## Hydrogenase maturation factor HypA (hypA) in Escherichia coli

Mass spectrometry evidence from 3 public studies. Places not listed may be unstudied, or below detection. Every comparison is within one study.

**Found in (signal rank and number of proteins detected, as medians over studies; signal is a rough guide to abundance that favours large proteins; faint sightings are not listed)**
biofilm [rank 1500 of 2400 (1 study)]

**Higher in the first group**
nitroxoline-resistant mutant M1 vs wild type [Escherichia coli ATCC 25922 grown to early stationary phase in Mueller-Hinton broth]: 1.6x (n=4)

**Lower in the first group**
corramycin (0.125x MIC) vs DMSO [Escherichia coli ATCC 25922 cells grown in LB to early stationary phase]: 2.9x (n=4)